**chchd10, Coiled-coil-helix-coiled-coil-helix domain-containing 10, Danio rerio**

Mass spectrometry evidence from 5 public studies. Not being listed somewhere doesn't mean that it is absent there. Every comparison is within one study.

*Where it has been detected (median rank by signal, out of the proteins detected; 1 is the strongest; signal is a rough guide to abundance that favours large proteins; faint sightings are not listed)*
heart | rank 360 of 1200 (1 study)
ventricle | rank 780 of 5000 (1 study)
atrium | rank 1000 of 5300 (1 study)
liver | rank 2700 of 5200 (1 study)
embryo | rank 2600 of 3800 (1 study)
PAC2 cells | rank 3800 of 6400 (1 study)

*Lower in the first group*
day 14 (stationary phase) vs day 8 (exponential phase), in zebrafish PAC2 embryonic cell line cultured cells: 3-fold (n=4)
day 28 (late stationary phase) vs day 4 (early exponential phase), in zebrafish PAC2 embryonic cell line cultured cells: 4.6-fold (n=3)
day 18 (early stationary phase) vs day 7 (mid-exponential phase), in zebrafish PAC2 embryonic cell line cultured cells: 4.5-fold (n=3)